# NIFK (Nucleolar protein interacting with the FHA domain of MKI67) in Sus scrofa

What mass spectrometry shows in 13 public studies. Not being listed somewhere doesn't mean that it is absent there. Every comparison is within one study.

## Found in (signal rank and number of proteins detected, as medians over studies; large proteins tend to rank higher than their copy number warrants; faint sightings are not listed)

• pancreatic ductal organoids — rank 1400 of 8300 (1 study)
• anterior pituitary cells — rank 2000 of 6400 (1 study)
• jejunum — rank 1500 of 3500 (1 study)
• IPEC-J2 cells — rank 1200 of 2000 (1 study)
• pancreas — rank 2300 of 6500 (2 studies, 2200 to 2500)
• IPEC-J2 cells (Sus scrofa with Salmonella enterica) — rank 1300 of 2100 (1 study)
• peripheral blood mononuclear cells — rank 1600 of 2800 (1 study)
• duodenum — rank 1800 of 3500 (1 study)
• granulosa cells — rank 1900 of 3700 (2 studies, 1700 to 2100)
• cecum — rank 2200 of 3500 (1 study)
• liver — rank 2900 of 5600 (1 study)
• lung — rank 3100 of 6100 (1 study)
• longissimus dorsi muscle — rank 3300 of 5100 (1 study)

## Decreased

• 240 days vs 60 days of age — backfat of Ningxiang barrow pigs — 1.3-fold (n=3)
• 6 months vs 0 months old, small-body Lijiang pigs — longissimus dorsi muscle of small-body Lijiang pigs — 1.9-fold (n=3)